Title: Tandem PH domain-containing protein-2 (TAPP2), Gallus gallus

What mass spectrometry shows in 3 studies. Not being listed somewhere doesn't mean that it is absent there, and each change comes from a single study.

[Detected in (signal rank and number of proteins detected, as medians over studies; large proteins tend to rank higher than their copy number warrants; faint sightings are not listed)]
bursa of Fabricius (Gallus gallus with Reticuloendotheliosis virus)	#720 of 5600 (1 study)
DT40 cells	#2300 of 6100 (1 study)

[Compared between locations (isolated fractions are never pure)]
migrasomes (trypsin) vs cell body — Gallus gallus embryo cells — 1.3-fold lower (n=2)